== Camk2b – Calcium/calmodulin-dependent protein kinase type II subunit beta, Rattus norvegicus ==

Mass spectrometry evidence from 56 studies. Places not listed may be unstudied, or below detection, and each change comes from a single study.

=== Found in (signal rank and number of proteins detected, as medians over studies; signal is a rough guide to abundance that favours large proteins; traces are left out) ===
cerebellum molecular layer — #34 of 5100 (1 study)
neocortex — #43 of 3300 (1 study)
medial prefrontal cortex — #73 of 4500 (1 study)
cerebellar white matter — #88 of 4900 (1 study)
nucleus accumbens — #99 of 5900 (2 studies, 63 to 140)
hippocampus — #85 of 4000 (11 studies, middle half 56 to 130)
medial amygdala — #130 of 4500 (1 study)
spinal dorsal horn — #99 of 1700 (1 study)
visual cortex — #120 of 1900 (1 study)
brain — #180 of 3000 (8 studies, middle half 120 to 260)
cerebral cortex — #200 of 3900 (1 study)
INS-1E cells — #270 of 6300 (2 studies, 190 to 350)
frontal cortex — #290 of 5800 (2 studies, 110 to 460)
lateral septum — #310 of 3800 (1 study)
INS-1 cells — #400 of 5000 (1 study)
cortical neurons — #340 of 3300 (2 studies, 120 to 560)
oligodendrocyte precursor cells — #480 of 3400 (1 study)
INS-1 832/13 cells — #510 of 3200 (1 study)
trigeminal ganglion — #640 of 4800 (1 study)
neurointermediate lobe of pituitary — #810 of 7400 (2 studies, 690 to 930)
muscle — #450 of 1400 (1 study)
skeletal muscle — #640 of 2600 (2 studies, 610 to 660)
plantaris muscle — #480 of 1100 (1 study)
retina — #420 of 690 (1 study)
cerebrospinal fluid — #510 of 990 (1 study)
tibialis anterior muscle — #440 of 640 (1 study)
spinal cord — #1500 of 6200 (3 studies, 540 to 2600)
heart — #1700 of 4400 (2 studies, 1500 to 2000)
PC12 cells — #1800 of 3600 (1 study)

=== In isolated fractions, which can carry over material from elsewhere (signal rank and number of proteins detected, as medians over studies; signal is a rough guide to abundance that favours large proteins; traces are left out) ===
INS-1E cells, membranes — #58 of 9300 (1 study)
frontal cortex, synaptosomes — #72 of 6700 (1 study)
hippocampus, synaptoneurosomes — #96 of 3800 (1 study)
hippocampus, synaptosomes — #130 of 2100 (1 study)
cultured neurons, membranes — #180 of 2300 (1 study)
INS-1E cells, nucleus — #490 of 9300 (1 study)
INS-1E cells, cytoplasm — #500 of 6800 (1 study)
prefrontal cortex, synaptosomes — #300 of 1800 (1 study)

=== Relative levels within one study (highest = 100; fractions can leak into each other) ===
brain 100, skeletal muscle 28
skeletal muscle 100, testis 2
fractions of INS-1E cells: membranes 100, whole 38, nucleus 25, cytoplasm 21

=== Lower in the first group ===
right brain hemisphere of postnatal day 7 Wistar rat pups; hypoxia-ischemia with placebo vs sham surgery: 1.6× (n=12)
primary oligodendrocyte precursor cells from neonatal rat cortex, differentiated in culture; 6 days of differentiation vs undifferentiated: 1.9× (n=2)

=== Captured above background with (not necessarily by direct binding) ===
GST-14-3-3 epsilon pull-downs from cortical neuron lysate of embryonic rats; wild-type 14-3-3 pull-down vs K49E mutant 14-3-3 pull-down, both with vehicle: quantified only in WT vehicle (n=3)
anti-HA pull-downs from rat INS-1E cells; Tent5a wild-type pull-down vs uninduced control pull-down: 6.2× (n=4)
anti-HA pull-downs from rat INS-1E cells; catalytically inactive Tent5a M1 pull-down vs uninduced control pull-down: 6× (n=4)

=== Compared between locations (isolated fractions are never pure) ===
Rattus norvegicus brain; synaptic vesicle fraction vs synaptosome fraction: 3× lower (n=3)
Rattus norvegicus; brain vs liver: quantified only in brain (n=3)
Rattus norvegicus INS-1E cells; cytoplasm vs total lysate: 2.4× lower (n=3)
Rattus norvegicus INS-1E cells; membrane fraction vs total lysate: 2.1× higher (n=3)
Rattus norvegicus INS-1E cells; nucleus vs total lysate: 1.5× lower (n=3)
Rattus norvegicus; skeletal muscle vs liver, both fresh frozen: quantified only in muscle frozen (n=4)
Rattus norvegicus; skeletal muscle vs heart: quantified only in muscle (n=8, technical repeats)
Rattus norvegicus; leg muscle vs kidney: quantified only in leg muscle (n=4)